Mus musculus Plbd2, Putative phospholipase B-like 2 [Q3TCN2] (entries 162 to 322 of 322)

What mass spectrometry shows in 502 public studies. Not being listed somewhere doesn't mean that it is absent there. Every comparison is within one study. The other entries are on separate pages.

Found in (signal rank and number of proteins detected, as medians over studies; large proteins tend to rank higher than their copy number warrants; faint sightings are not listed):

• synovial fluid cells [rank 2100 of 3100 (1 study)]
• RAW264.7 cells [rank 2700 of 5300 (3 studies, 460 to 2900)]
• Th2 cells [rank 3200 of 7200 (1 study)]
• somites [rank 3300 of 7500 (1 study)]
• heart left ventricle [rank 2700 of 5000 (1 study)]
• embryo head [rank 3200 of 7400 (1 study)]
• sciatic nerve [rank 3000 of 6400 (5 studies, 1300 to 3500)]
• peritoneal exudate cells [rank 2600 of 4700 (1 study)]
• kidney tubules [rank 3000 of 6100 (2 studies, 2800 to 3200)]
• spinal cord macrophages [rank 3500 of 8400 (1 study)]
• lineage-negative bone marrow cells [rank 2400 of 4000 (1 study)]
• immortalized bone marrow-derived macrophages [rank 2500 of 4400 (5 studies, 820 to 3000)]
• morula [rank 2200 of 3300 (1 study)]
• spermatogonia [rank 3000 of 5900 (2 studies, 2700 to 3300)]
• spleen T cells [rank 2200 of 3300 (1 study)]
• blood progenitor cells [rank 3500 of 8300 (1 study)]
• osteoclasts [rank 2300 of 3400 (1 study)]
• tendon [rank 2300 of 3600 (1 study)]
• primary neurons [rank 3700 of 9200 (1 study)]
• inhibitory forebrain neurons [rank 2400 of 3800 (1 study)]
• soleus muscle [rank 2700 of 4800 (5 studies, 950 to 3300)]
• cardiomyocytes [rank 2900 of 5500 (1 study)]
• thoracic aorta [rank 3500 of 7900 (1 study)]
• forepaw [rank 2400 of 3500 (1 study)]
• anterior presomitic mesoderm [rank 3500 of 7500 (1 study)]
• large intestine [rank 3400 of 7300 (1 study)]
• right ventricle [rank 2800 of 4900 (3 studies, 2600 to 3200)]
• thymus [rank 3600 of 7900 (2 studies, 3200 to 4000)]
• diaphragm [rank 3200 of 6100 (1 study)]
• circle of Willis [rank 2600 of 4000 (1 study)]
• prefrontal cortex [rank 3100 of 5600 (4 studies, 2300 to 3100)]
• spinal cord stem cell cultures [rank 2900 of 4900 (1 study)]
• pluripotent stem cells [rank 3400 of 7000 (1 study)]
• striatum [rank 3200 of 6100 (6 studies, 2000 to 5000)]
• iKras PDAC cells [rank 2900 of 5100 (1 study)]
• posterior presomitic mesoderm [rank 3600 of 7400 (1 study)]
• B16-F10 cells [rank 3600 of 7400 (1 study)]
• preCFU-E bone marrow progenitors [rank 2800 of 4400 (1 study)]
• back skin [rank 2500 of 3600 (1 study)]
• cytotoxic T cells [rank 3400 of 6600 (5 studies, 3300 to 4100)]
• activated B cells [rank 3700 of 7800 (2 studies, 2400 to 4900)]
• quadriceps muscle [rank 2900 of 4700 (2 studies, 2500 to 3200)]
• muscle stem cells [rank 3200 of 5900 (2 studies, 2000 to 4500)]
• colon epithelial cells [rank 3200 of 5800 (4 studies, 2100 to 4100)]
• MEF cells [rank 3100 of 5100 (1 study)]
• CD8+ T cells [rank 3600 of 6800 (9 studies, middle half 2900 to 3900)]
• gastrocnemius muscle [rank 2800 of 4100 (3 studies, 2200 to 3500)]
• CD4+ T cells [rank 3500 of 6600 (6 studies, 2200 to 4000)]
• LM3 cells [rank 3300 of 5800 (1 study)]
• retina [rank 3600 of 6800 (2 studies, 3500 to 3700)]
• left atrium [rank 3300 of 5500 (1 study)]
• left ventricle [rank 3100 of 4900 (4 studies, 2600 to 3800)]
• bone marrow monocytes [rank 2800 of 4100 (1 study)]
• colon epithelium (Mus musculus with Citrobacter rodentium) [rank 3500 of 6300 (1 study)]
• MIN6 cells [rank 3300 of 5600 (2 studies, 1800 to 4900)]
• lymph node T cells [rank 3800 of 7000 (1 study)]
• small intestine [rank 3700 of 6900 (1 study)]
• embryo [rank 3400 of 5700 (1 study)]
• gastruloids [rank 3300 of 5000 (1 study)]
• paw skin [rank 3900 of 6900 (2 studies, 3400 to 4300)]
• activated CD4+ T cells [rank 3300 of 4800 (1 study)]
• right atrium [rank 3600 of 5500 (1 study)]
• mini-oocytes [rank 3800 of 6000 (1 study)]
• bone marrow inflammatory monocytes [rank 4100 of 6700 (1 study)]
• head [rank 3900 of 5800 (1 study)]
• B cells [rank 4600 of 7000 (2 studies, 4500 to 4700)]
• Hepa 1-6 cells [rank 4900 of 7800 (1 study)]
• ML-1 cells [rank 4700 of 7000 (1 study)]
• mammary xenograft tumor (Homo sapiens with Mus musculus) [rank 5100 of 8100 (1 study)]

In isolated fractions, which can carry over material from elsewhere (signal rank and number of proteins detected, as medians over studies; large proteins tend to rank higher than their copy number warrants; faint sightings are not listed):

• 9091 pancreatic cancer cells, culture medium [rank 110 of 2700 (1 study)]
• 8661 pancreatic cancer cells, culture medium [rank 230 of 2600 (1 study)]
• brain endothelial cells, culture medium [rank 200 of 2000 (1 study)]
• small intestinal epithelial cells, cytosol [rank 400 of 4900 (1 study)]
• reprogrammed hepatocytes, culture medium [rank 330 of 1700 (1 study)]
• bone marrow neutrophils, neutrophil extracellular traps [rank 740 of 4600 (1 study)]
• small intestinal epithelial cells, membranes [rank 880 of 6400 (1 study)]
• mesothelial cells, membranes [rank 910 of 6000 (1 study)]
• cancer-associated fibroblasts, culture medium [rank 710 of 3400 (1 study)]
• astrocytes, culture medium [rank 760 of 3400 (1 study)]
• bone marrow neutrophils, neutrophil extracellular traps (Mus musculus with SFTS virus) [rank 850 of 4200 (1 study)]
• hepatic stellate cells, cytosol [rank 780 of 3100 (1 study)]
• bone marrow, membranes [rank 1300 of 8500 (1 study)]
• primary hepatocytes, culture medium [rank 790 of 2900 (1 study)]
• primary myoblasts, cytoplasm [rank 990 of 3800 (1 study)]
• gonadal white adipocytes, culture medium [rank 1300 of 6900 (1 study)]
• bone marrow, cytoplasm [rank 1400 of 7300 (1 study)]
• C2C12 cells, cytoplasm [rank 1800 of 6900 (1 study)]

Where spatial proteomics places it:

• lysosome [E14TG2a cells]

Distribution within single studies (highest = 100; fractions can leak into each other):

• lung 100, spleen 16, kidney 4
• cultured microglia 100, BV-2 cells 25, microglia 16
• gonadal adipose tissue 100, subcutaneous white adipose tissue 93, liver 84, skeletal muscle 62, down to small intestine 30
• dorsal root ganglion 100, dorsal spinal cord 55, sciatic nerve 46, paw skin 22
• fractions of 4T1 cells: motile vesicles 100, blebbisomes 15, 2800 g pellet 11, large extracellular vesicles 4, down to small extracellular vesicles 3

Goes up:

• obese vs lean mice, ultracentrifugation-isolated AdEVs — adipocyte-derived extracellular vesicles from epididymal white adipose tissue of male C57BL/6J mice, isolated by ultracentrifugation — 1.7-fold (n=4)
• high-fat diet vs normal chow diet — aorta arch of adult male Ldlr-/- mice — 1.9-fold (n=5)
• LPS + IL-4 stimulation vs naive — primary B cells from mouse lymph nodes, activated in culture — 2.7-fold (n=3)
• activated vs naive — primary B cells from mouse lymph nodes — 3.2-fold (n=3)
• anti-CD40 + IL-4 (40 h) vs naive — B cells purified from lymph nodes of adult C57BL/6 mice — 1.7-fold (n=3)
• blastocyst vs full-grown oocyte — blastocysts from C57BL/6J female x PWK/PhJ male mice, cultured in vitro from 8-cell embryos vs full-grown oocytes of C57BL/6J female mice — quantified only in Blastocyst (n=2)
• Compound 27 Elovl1 inhibitor (5 days) vs vehicle — cytoplasmic fraction of bone marrow cells from INR leukemic mice co-cultured with bone marrow endothelial cells — 1.6-fold (n=3)
• germ-free vs conventional microbiota — cecum of adult female C57BL/6J mice — 2.7-fold (n=7)
• pexidartinib (PLX3397) microglia depletion vs untreated control — cerebrospinal fluid of 3-month-old C57BL/6J mice — 3.4-fold (n=9)
• Dmxl1 and Dmxl2 double knockout vs control sgRNA — conditioned Opti-MEM medium (secretome) of doxycycline-induced Cas9 mouse embryonic fibroblasts — 16-fold (n=5)
• 72 h vs 0 h — mouse embryonic stem cell-derived gastruloids — 1.5-fold (n=3)
• Lrrc58 siRNA A vs scramble siRNA — primary hepatocytes isolated from mouse liver, cultured — 1.7-fold (n=5)
• high-fat diet-induced obesity vs chow-fed control — inguinal white adipose tissue of adult male C57BL/6J mice — 2-fold (n=5)
• Foxn1 overexpression vs GFP control, both in normoxia — cultured mouse keratinocytes co-cultured with dermal fibroblasts — 1.5-fold
• Foxn1 overexpression vs GFP control, both in hypoxia — cultured mouse keratinocytes co-cultured with dermal fibroblasts — 1.6-fold
• unilateral ureteral obstruction vs sham operation — kidney of adult mice — 3.4-fold (n=5)
• NPLC0393 vs no NPLC0393, both with CCl4 — liver of male C57BL/6 mice — 1.6-fold (n=3)
• high-fat diet alternating with ketogenic diet vs high-fat diet alone — liver of adult male C57BL/6J mice — 1.9-fold (n=2)
• 450 mOsm/l medium vs 350 mOsm/l control, both at 37 °C — quiescent primary lung fibroblasts from mice, grown to confluence in culture — 1.4-fold (n=2)
• 32 °C vs 37 °C, both in 350 mOsm/l medium — quiescent primary lung fibroblasts from mice, grown to confluence in culture — 1.5-fold (n=2)
• DNP stimulation vs unstimulated — secreted proteins from cultured mouse mast cells — 6.8-fold (n=3)
• day 21 vs day 7 of osteogenic differentiation — matrix vesicles isolated from extracellular matrix of MC3T3-E1 mouse osteoblast cultures — 2.9-fold (n=3)
• osmotic stress (sucrose 450 mosm/L, 24 h) vs control medium, both mock transfected — mouse embryonic fibroblast (MEF) cells — 2.1-fold (n=5)
• beta-cell Vps41 knockout vs floxed control — pancreatic islets of female mice — 2-fold (n=3)
• ERK inhibitor (24 h) vs DMSO — primary myoblasts isolated from mouse gastrocnemius muscle and expanded in culture — 1.7-fold (n=3)
• zygotene vs leptotene spermatocytes — sorted male germ cells from mouse testis — 2.2-fold (n=3)
• early pachytene vs zygotene spermatocytes — sorted male germ cells from mouse testis — 1.8-fold (n=3)
• smooth muscle-specific LRP1 knockout vs wild type — superior mesenteric artery of 14-week-old mice — quantified only in LRP1 knockout (n=4)

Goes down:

• low-quality vs standard-quality feeder layer, medium at 6 h — conditioned medium of lethally irradiated mouse 3T3-J2 fibroblast feeder cells — 2.2-fold (n=3)
• trametinib plus nintedanib (3 days) vs untreated — secreted proteins in concentrated culture supernatant of mouse 9091 pancreatic cancer cells — 1.9-fold (n=3)
• Eif4a1 knockout vs wild type — splenic B cells from Cd23-cre mice activated for 24 h on CD40L-expressing feeder cells with IL-4 — 2.1-fold (n=3)
• CD3/CD28 stimulation for 48 h vs not stimulated, Foxk1 knockout — CD8+ T cells from wild-type mice — 2.1-fold (n=4)
• EGF + bFGF vs bFGF alone (10-day culture) — astrocytes cultured from postnatal cerebral cortex of C57BL/6J mice — 1.5-fold (n=4)
• 24 h of epiblast-like cell induction vs untreated — mouse embryonic stem cells (E14TG2a) differentiated towards epiblast-like cells — 1.8-fold (n=4)
• 48 h of epiblast-like cell induction vs untreated — mouse embryonic stem cells (E14TG2a) differentiated towards epiblast-like cells — 1.6-fold (n=4)
• serum/LIF steady state vs 2iL ground state — mouse E14Tg2a embryonic stem cells — 4.1-fold (n=3)
• epiblast-like stem cells (72 h) vs 2iL ground state — mouse E14Tg2a embryonic stem cells — 3.3-fold (n=3)
• 2iL to serum/LIF for 1 day vs 2iL — mouse E14Tg2a embryonic stem cells — 3.4-fold (n=3)
• 2iL to serum/LIF for 3 days vs 2iL — mouse E14Tg2a embryonic stem cells — 3.7-fold (n=3)
• 2iL to serum/LIF for 7 days vs 2iL — mouse E14Tg2a embryonic stem cells — 2.7-fold (n=3)
• CCDC134 knockout vs control sgRen — Hoxb8-immortalized myeloid progenitors from C57BL/6 mice differentiated into macrophages in culture — 1.6-fold (n=4)
• LPS (24 h) vs untreated, in wild type cells — immortalized adult-derived mouse microglial (IMG) cells — 1.6-fold (n=3)
• LPS (24 h) vs untreated, in Kdm5b knockout cells — immortalized adult-derived mouse microglial (IMG) cells — 1.6-fold (n=3)
• DEN-induced tumor vs saline-treated liver — mitochondria isolated from liver of adult C3H/HeJ mice — 2.3-fold (n=8)
• high-fat diet vs normal chow diet — liver of adult male C57BL/6J mice — 2.2-fold (n=2)
• monocytic MDSC vs TAM — purified monocytic myeloid-derived suppressor cells differentiated ex vivo from bone marrow of C57BL/6 mice vs ex vivo differentiated bone marrow-derived myeloid cells of C57BL/6 mice cultured in B16F0-MCSF conditioned medium — 5.4-fold (n=3)
• BB94 vs DMSO — conditioned medium of cultured pancreatic cancer cells derived from KPCP mouse tumors — 1.6-fold (n=3)

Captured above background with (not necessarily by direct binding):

• LysoTag lysosome IP vs mock IP, wild-type VPS35 — anti-HA pull-downs from immortalized mouse embryonic fibroblasts — 29-fold (n=6)
• LysoTag lysosome IP vs mock IP, VPS35 D620N — anti-HA pull-downs from immortalized mouse embryonic fibroblasts — 46-fold (n=6)
• LysoTag lysosome IP vs mock IP — anti-HA pull-downs from homozygous VPS35 D620N knock-in mouse embryonic fibroblasts — 18-fold (n=6)
• TMEM192-3xHA Lyso-IP vs TMEM192-2xFlag control IP — lysosomal immunoprecipitates from doxycycline-inducible Cas9 mouse embryonic fibroblasts expressing TMEM192 tags — 3.2-fold (n=4)
• HRP-coated bead phagosome labeling vs BSA-coated bead (no HRP) control — phagosome lumen proximity-labeling pull-downs from immortalized mouse bone marrow-derived macrophages — quantified only in HRP bead (n=3)
• HRP-coated E. coli phagosome labeling vs unlabeled E. coli control — phagosome lumen proximity-labeling pull-downs from immortalized mouse bone marrow-derived macrophages — quantified only in HRP E. coli (n=3)
• LysoTag (L+) lysosome IP vs control (L-) IP — lysosome immunoprecipitates from liver of adult mice — 120-fold (n=3)
• biotin added vs no biotin, after yeast cell uptake — streptavidin pull-downs from mouse MuTuDC dendritic cells expressing TurboID-IRAP — quantified only in with biotin (n=4)
• TMEM192-3xHA anti-HA LysoIP vs untagged background, cells without human APOE — anti-HA lysosome immunoprecipitates from mouse Neuro-2a neuroblastoma cells — 55-fold (n=3)
• TMEM192-3xHA anti-HA LysoIP vs untagged background, cells expressing human APOE3 — anti-HA lysosome immunoprecipitates from mouse Neuro-2a neuroblastoma cells — 54-fold (n=3)
• TMEM192-3xHA anti-HA LysoIP vs untagged background, cells expressing human APOE4 — anti-HA lysosome immunoprecipitates from mouse Neuro-2a neuroblastoma cells — 83-fold (n=3)

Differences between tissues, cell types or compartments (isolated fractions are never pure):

• MoVes vs small EVs — extracellular vesicles from mouse 4T1 breast cancer cells — 41-fold higher (n=3)
• MoVes vs large EVs — extracellular vesicles from mouse 4T1 breast cancer cells — 22-fold higher (n=3)
• brain capillary fraction vs whole brain lysate — Mus musculus — 1.8-fold higher (n=4)
• cerebellum vs frontal cortex — Mus musculus — 1.8-fold lower (n=8)
• dentate gyrus granule cells vs CA pyramidal cells — Mus musculus — 1.7-fold lower (n=2)
• dorsal spinal cord vs dorsal root ganglia — Mus musculus — 1.8-fold lower (n=6)
• liver vs brain — Mus musculus — 1.4-fold higher (n=2)
• lung vs kidney — Mus musculus — 20-fold higher (n=3)
• sorted mast cells vs total peritoneal exudate cells — Mus musculus — 2.6-fold higher (n=6)
• pDC vs cDC1 — Mus musculus — 1.8-fold lower (n=4)